# Gallus gallus XP_015150910.1 (rho GDP-dissociation inhibitor 1 isoform X1)

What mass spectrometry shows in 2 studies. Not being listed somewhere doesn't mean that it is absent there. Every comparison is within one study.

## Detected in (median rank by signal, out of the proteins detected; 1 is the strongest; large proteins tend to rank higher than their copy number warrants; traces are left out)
- DF-1 cells (Gallus gallus with Infectious bursal disease virus)  no. 160 of 2900 (1 study)
- DF-1 cells  no. 190 of 2800 (1 study)
- upper beak epithelium  no. 430 of 1500 (1 study)
- egg tooth  no. 750 of 1400 (1 study)

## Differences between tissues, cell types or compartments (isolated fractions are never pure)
- egg tooth vs upper beak epithelium, in Gallus gallus: 3.3× lower (n=3)